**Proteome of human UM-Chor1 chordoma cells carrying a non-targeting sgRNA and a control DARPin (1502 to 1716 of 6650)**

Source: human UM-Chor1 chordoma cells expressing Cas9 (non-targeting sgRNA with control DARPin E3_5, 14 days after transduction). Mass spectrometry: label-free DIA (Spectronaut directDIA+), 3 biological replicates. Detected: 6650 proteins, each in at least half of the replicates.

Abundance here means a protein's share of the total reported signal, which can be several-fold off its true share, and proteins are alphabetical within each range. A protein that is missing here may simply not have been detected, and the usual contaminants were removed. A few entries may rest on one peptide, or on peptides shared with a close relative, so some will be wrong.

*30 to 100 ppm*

| gene | accession | name |
| --- | --- | --- |
| ABCF2 | Q9UG63 | ATP-binding cassette sub-family F member 2 |
| ABHD14B | Q96IU4 | Putative protein-lysine deacylase ABHD14B |
| ABI1 | Q8IZP0 | Abl interactor 1 |
| ABLIM1 | O14639 | Actin-binding LIM protein 1 |
| ACOT8 | O14734 | Acyl-coenzyme A thioesterase 8 |
| ACTR10 | Q9NZ32 | Actin-related protein 10 |
| ACTR1B | P42025 | Beta-centractin |
| AGFG1 | P52594 | Arf-GAP domain and FG repeat-containing protein 1 |
| AGPAT1 | Q99943 | 1-acyl-sn-glycerol-3-phosphate acyltransferase alpha |
| ALDH1B1 | P30837 | Aldehyde dehydrogenase X, mitochondrial |
| AP2A2 | O94973 | AP-2 complex subunit alpha-2 |
| API5 | Q9BZZ5 | Apoptosis inhibitor 5 |
| APOL2 | Q9BQE5 | Apolipoprotein L2 |
| ARL2 | P36404 | ADP-ribosylation factor-like protein 2 |
| ARL8A | Q96BM9 | ADP-ribosylation factor-like protein 8A |
| ARPC1A | Q92747 | Actin-related protein 2/3 complex subunit 1A |
| ARPC5L | Q9BPX5 | Actin-related protein 2/3 complex subunit 5-like protein |
| ASPH | Q12797 | Aspartyl/asparaginyl beta-hydroxylase |
| ATG16L1 | Q676U5 | Autophagy-related protein 16-1 |
| ATP5MK | Q96IX5 | ATP synthase F(0) complex subunit k, mitochondrial |
| ATP5PD | O75947 | ATP synthase peripheral stalk subunit d, mitochondrial |
| BAX | Q07812 | Apoptosis regulator BAX |
| BAZ1B | Q9UIG0 | Tyrosine-protein kinase BAZ1B |
| BYSL | Q13895 | Bystin |
| CAB39 | Q9Y376 | Calcium-binding protein 39 |
| CARMIL1 | Q5VZK9 | F-actin-uncapping protein LRRC16A |
| CAST | P20810 | Calpastatin |
| CAVIN3 | Q969G5 | Caveolae-associated protein 3 |
| CCDC47 | Q96A33 | PAT complex subunit CCDC47 |
| CCDC6 | Q16204 | Coiled-coil domain-containing protein 6 |
| CDC5L | Q99459 | Cell division cycle 5-like protein |
| CDK1 | P06493 | Cyclin-dependent kinase 1 |
| CDK5 | Q00535 | Cyclin-dependent kinase 5 |
| CHMP2A | O43633 | Charged multivesicular body protein 2a |
| CKAP5 | Q14008 | Cytoskeleton-associated protein 5 |
| COL2A1 | P02458 | Collagen alpha-1(II) chain |
| CPOX | P36551 | Oxygen-dependent coproporphyrinogen-III oxidase, mitochondrial |
| CRKL | P46109 | Crk-like protein |
| CRTAP | O75718 | Cartilage-associated protein |
| CTPS1 | P17812 | CTP synthase 1 |
| CUL1 | Q13616 | Cullin-1 |
| CUL3 | Q13618 | Cullin-3 |
| CYRIA | Q9H0Q0 | CYFIP-related Rac1 interactor A |
| DCAKD | Q8WVC6 | Dephospho-CoA kinase domain-containing protein |
| DCK | P27707 | Deoxycytidine kinase |
| DDX31 | Q9H8H2 | ATP-dependent DNA helicase DDX31 |
| DDX46 | Q7L014 | Probable ATP-dependent RNA helicase DDX46 |
| DECR2 | Q9NUI1 | Peroxisomal 2,4-dienoyl-CoA reductase [(3E)-enoyl-CoA-producing] |
| DGKA | P23743 | Diacylglycerol kinase alpha |
| DIAPH1 | O60610 | Protein diaphanous homolog 1 |
| DKC1 | O60832 | H/ACA ribonucleoprotein complex subunit DKC1 |
| DLAT | P10515 | Dihydrolipoyllysine-residue acetyltransferase component of pyruvate dehydrogenase complex, mitochondrial |
| DNAJA2 | O60884 | DnaJ homolog subfamily A member 2 |
| DNAJC7 | Q99615 | DnaJ homolog subfamily C member 7 |
| DOCK11 | Q5JSL3 | Dedicator of cytokinesis protein 11 |
| DPP7 | Q9UHL4 | Dipeptidyl peptidase 2 |
| DRG1 | Q9Y295 | Developmentally-regulated GTP-binding protein 1 |
| DUSP23 | Q9BVJ7 | Dual specificity protein phosphatase 23 |
| EIF1 | P41567 | Eukaryotic translation initiation factor 1 |
| EIF2B3 | Q9NR50 | Translation initiation factor eIF2B subunit gamma |
| EIF2B4 | Q9UI10 | Translation initiation factor eIF2B subunit delta |
| EIF3K | Q9UBQ5 | Eukaryotic translation initiation factor 3 subunit K |
| ELAC2 | Q9BQ52 | Zinc phosphodiesterase ELAC protein 2 |
| EMC6 | Q9BV81 | ER membrane protein complex subunit 6 |
| EPS15L1 | Q9UBC2 | Epidermal growth factor receptor substrate 15-like 1 |
| ERLIN1 | O75477 | Erlin-1 |
| ERLIN2 | O94905 | Erlin-2 |
| EXOC2 | Q96KP1 | Exocyst complex component 2 |
| EXOC3 | O60645 | Exocyst complex component 3 |
| FAHD2A | Q96GK7 | Oxaloacetate tautomerase FAHD2A, mitochondrial |
| FERMT2 | Q96AC1 | Fermitin family homolog 2 |
| FKBP5 | Q13451 | Peptidyl-prolyl cis-trans isomerase FKBP5 |
| FKBP8 | Q14318 | Peptidyl-prolyl cis-trans isomerase FKBP8 |
| FN3KRP | Q9HA64 | Ketosamine-3-kinase |
| GAPVD1 | Q14C86 | GTPase-activating protein and VPS9 domain-containing protein 1 |
| GATD1 | Q8NB37 | Glutamine amidotransferase-like class 1 domain-containing protein 1 |
| GATD3 | P0DPI2 | Glutamine amidotransferase-like class 1 domain-containing protein 3, mitochondrial |
| GBF1 | Q92538 | Golgi-specific brefeldin A-resistance guanine nucleotide exchange factor 1 |
| GMDS | O60547 | GDP-mannose 4,6 dehydratase |
| GNE | Q9Y223 | Bifunctional UDP-N-acetylglucosamine 2-epimerase/N-acetylmannosamine kinase |
| GNL3 | Q9BVP2 | Guanine nucleotide-binding protein-like 3 |
| GNPDA2 | Q8TDQ7 | Glucosamine-6-phosphate deaminase 2 |
| GPR89A/GPR89B | B7ZAQ6 | Golgi pH regulator A |
| GPX8 | Q8TED1 | Probable glutathione peroxidase 8 |
| GSK3A | P49840 | Glycogen synthase kinase-3 alpha |
| GSK3B | P49841 | Glycogen synthase kinase-3 beta |
| HBS1L | Q9Y450 | HBS1-like protein |
| HCFC1 | P51610 | Host cell factor 1 |
| HDGFL2 | Q7Z4V5 | Hepatoma-derived growth factor-related protein 2 |
| HPS5 | Q9UPZ3 | BLOC-2 complex member HPS5 |
| HRAS | P01112 | GTPase HRas |
| HSP90AA4P | Q58FG1 | Putative heat shock protein HSP 90-alpha A4 |
| HSPB8 | Q9UJY1 | Heat shock protein beta-8 |
| ILKAP | Q9H0C8 | Integrin-linked kinase-associated serine/threonine phosphatase 2C |
| IMMT | Q16891 | MICOS complex subunit MIC60 |
| ITPA | Q9BY32 | Inosine triphosphate pyrophosphatase |
| JMJD6 | Q6NYC1 | Bifunctional arginine demethylase and lysyl-hydroxylase JMJD6 |
| LAS1L | Q9Y4W2 | Ribosomal biogenesis protein LAS1L |
| LEMD2 | Q8NC56 | LEM domain-containing protein 2 |
| LIMCH1 | Q9UPQ0 | LIM and calponin homology domains-containing protein 1 |
| LRBA | P50851 | Lipopolysaccharide-responsive and beige-like anchor protein |
| LSM14A | Q8ND56 | Protein LSM14 homolog A |
| LUC7L2 | Q9Y383 | Putative RNA-binding protein Luc7-like 2 |
| MANF | P55145 | Mesencephalic astrocyte-derived neurotrophic factor |
| MAP1S | Q66K74 | Microtubule-associated protein 1S |
| MICAL1 | Q8TDZ2 | [F-actin]-monooxygenase MICAL1 |
| MMS19 | Q96T76 | MMS19 nucleotide excision repair protein homolog |
| MPC2 | O95563 | Mitochondrial pyruvate carrier 2 |
| MRPS18B | Q9Y676 | Small ribosomal subunit protein mS40 |
| MRPS22 | P82650 | Small ribosomal subunit protein mS22 |
| MRPS27 | Q92552 | Small ribosomal subunit protein mS27 |
| MTA2 | O94776 | Metastasis-associated protein MTA2 |
| MTAP | Q13126 | S-methyl-5'-thioadenosine phosphorylase |
| MTHFD2 | P13995 | Bifunctional methylenetetrahydrofolate dehydrogenase/cyclohydrolase, mitochondrial |
| MTREX | P42285 | Exosome RNA helicase MTR4 |
| MVB12A | Q96EY5 | Multivesicular body subunit 12A |
| NCK1 | P16333 | SH2/SH3 adapter protein NCK1 |
| NDUFAF2 | Q8N183 | NADH dehydrogenase [ubiquinone] 1 alpha subcomplex assembly factor 2 |
| NEMF | O60524 | Ribosome quality control complex subunit NEMF |
| NIT1 | Q86X76 | Deaminated glutathione amidase |
| NIT2 | Q9NQR4 | Omega-amidase NIT2 |
| NOP53 | Q9NZM5 | Ribosome biogenesis protein NOP53 |
| NT5DC1 | Q5TFE4 | 5'-nucleotidase domain-containing protein 1 |
| NUP205 | Q92621 | Nuclear pore complex protein Nup205 |
| OCRL | Q01968 | Inositol polyphosphate 5-phosphatase OCRL |
| OSTC | Q9NRP0 | Oligosaccharyltransferase complex subunit OSTC |
| OTUD6B | Q8N6M0 | Deubiquitinase OTUD6B |
| OXSR1 | O95747 | Serine/threonine-protein kinase OSR1 |
| PAFAH1B2 | P68402 | Platelet-activating factor acetylhydrolase IB subunit alpha2 |
| PDZRN3 | Q9UPQ7 | E3 ubiquitin-protein ligase PDZRN3 |
| PFDN6 | O15212 | Prefoldin subunit 6 |
| PGP | A6NDG6 | Glycerol-3-phosphate phosphatase |
| PI4K2A | Q9BTU6 | Phosphatidylinositol 4-kinase type 2-alpha |
| PIP4K2A | P48426 | Phosphatidylinositol 5-phosphate 4-kinase type-2 alpha |
| PLCB3 | Q01970 | 1-phosphatidylinositol 4,5-bisphosphate phosphodiesterase beta-3 |
| PLEKHO2 | Q8TD55 | Pleckstrin homology domain-containing family O member 2 |
| PMPCA | Q10713 | Mitochondrial-processing peptidase subunit alpha |
| PON2 | Q15165 | Serum paraoxonase/arylesterase 2 |
| PPID | Q08752 | Peptidyl-prolyl cis-trans isomerase D |
| PPIH | O43447 | Peptidyl-prolyl cis-trans isomerase H |
| PPP1R18 | Q6NYC8 | Phostensin |
| PPP2R5D | Q14738 | Serine/threonine-protein phosphatase 2A 56 kDa regulatory subunit delta isoform |
| PRCP | P42785 | Lysosomal Pro-X carboxypeptidase |
| PRPF3 | O43395 | U4/U6 small nuclear ribonucleoprotein Prp3 |
| PRPF40A | O75400 | Pre-mRNA-processing factor 40 homolog A |
| PRPSAP2 | O60256 | Phosphoribosyl pyrophosphate synthase-associated protein 2 |
| PSPC1 | Q8WXF1 | Paraspeckle component 1 |
| PTTG1IP | P53801 | Pituitary tumor-transforming gene 1 protein-interacting protein |
| PWP1 | Q13610 | Periodic tryptophan protein 1 homolog |
| QKI | Q96PU8 | KH domain-containing RNA-binding protein QKI |
| RAB29 | O14966 | Ras-related protein Rab-7L1 |
| RAD23A | P54725 | UV excision repair protein RAD23 homolog A |
| RALY | Q9UKM9 | RNA-binding protein Raly |
| RAP2B | P61225 | Ras-related protein Rap-2b |
| RETREG3 | Q86VR2 | Reticulophagy regulator 3 |
| RIGI | O95786 | Antiviral innate immune response receptor RIG-I |
| RMDN1 | Q96DB5 | Regulator of microtubule dynamics protein 1 |
| RNF213 | Q63HN8 | E3 ubiquitin-protein ligase RNF213 |
| RNMT | O43148 | mRNA cap guanine-N(7) methyltransferase |
| RPLP2 | P05387 | Large ribosomal subunit protein P2 |
| RTRAF | Q9Y224 | RNA transcription, translation and transport factor protein |
| SAMD9L | Q8IVG5 | Sterile alpha motif domain-containing protein 9-like |
| SCAMP2 | O15127 | Secretory carrier-associated membrane protein 2 |
| SCO1 | O75880 | Protein SCO1 homolog, mitochondrial |
| SCYL1 | Q96KG9 | N-terminal kinase-like protein |
| SDHB | P21912 | Succinate dehydrogenase [ubiquinone] iron-sulfur subunit, mitochondrial |
| SDSL | Q96GA7 | Serine dehydratase-like |
| SERPINB8 | P50452 | Serpin B8 |
| SF1 | Q15637 | Splicing factor 1 |
| SF3B2 | Q13435 | Splicing factor 3B subunit 2 |
| SF3B6 | Q9Y3B4 | Splicing factor 3B subunit 6 |
| SH3GLB1 | Q9Y371 | Endophilin-B1 |
| SH3PXD2B | A1X283 | SH3 and PX domain-containing protein 2B |
| SLC26A2 | P50443 | Sulfate transporter |
| SLC4A11 | Q8NBS3 | Solute carrier family 4 member 11 |
| SLK | Q9H2G2 | STE20-like serine/threonine-protein kinase |
| SMC1A | Q14683 | Structural maintenance of chromosomes protein 1A |
| SNU13 | P55769 | NHP2-like protein 1 |
| SNX8 | Q9Y5X2 | Sorting nexin-8 |
| SRPRA | P08240 | Signal recognition particle receptor subunit alpha |
| SSR3 | Q9UNL2 | Translocon-associated protein subunit gamma |
| STMN1 | P16949 | Stathmin |
| STRN | O43815 | Striatin |
| SWAP70 | Q9UH65 | Switch-associated protein 70 |
| SYTL2 | Q9HCH5 | Synaptotagmin-like protein 2 |
| TATDN1 | Q6P1N9 | Deoxyribonuclease TATDN1 |
| TJP2 | Q9UDY2 | Tight junction protein 2 |
| TKFC | Q3LXA3 | Triokinase/FMN cyclase |
| TMBIM1 | Q969X1 | Protein lifeguard 3 |
| TMED4 | Q7Z7H5 | Transmembrane emp24 domain-containing protein 4 |
| TMEM70 | Q9BUB7 | Transmembrane protein 70, mitochondrial |
| TOMM20 | Q15388 | Mitochondrial import receptor subunit TOM20 homolog |
| TPM1 | P09493 | Tropomyosin alpha-1 chain |
| TRAM1 | Q15629 | Translocating chain-associated membrane protein 1 |
| TSR1 | Q2NL82 | Pre-rRNA-processing protein TSR1 homolog |
| TUBA8 | Q9NY65 | Tubulin alpha-8 chain |
| UBE2O | Q9C0C9 | (E3-independent) E2 ubiquitin-conjugating enzyme |
| UBE3C | Q15386 | Ubiquitin-protein ligase E3C |
| UBL4A | P11441 | Ubiquitin-like protein 4A |
| UBR4 | Q5T4S7 | E3 ubiquitin-protein ligase UBR4 |
| UBTF | P17480 | Nucleolar transcription factor 1 |
| UFC1 | Q9Y3C8 | Ubiquitin-fold modifier-conjugating enzyme 1 |
| UFSP2 | Q9NUQ7 | Ufm1-specific protease 2 |
| UNC45A | Q9H3U1 | Protein unc-45 homolog A |
| UQCR10 | Q9UDW1 | Cytochrome b-c1 complex subunit 9 |
| UQCRC2 | P22695 | Cytochrome b-c1 complex subunit 2, mitochondrial |
| VPS18 | Q9P253 | Vacuolar protein sorting-associated protein 18 homolog |
| VPS4B | O75351 | Vacuolar protein sorting-associated protein 4B |
| WASHC5 | Q12768 | WASH complex subunit 5 |
| WBP2 | Q969T9 | WW domain-binding protein 2 |
| WDR5 | P61964 | WD repeat-containing protein 5 |
| WIPF1 | O43516 | WAS/WASL-interacting protein family member 1 |
| XPO5 | Q9HAV4 | Exportin-5 |
| YIPF6 | Q96EC8 | Protein YIPF6 |
| YME1L1 | Q96TA2 | ATP-dependent zinc metalloprotease YME1L1 |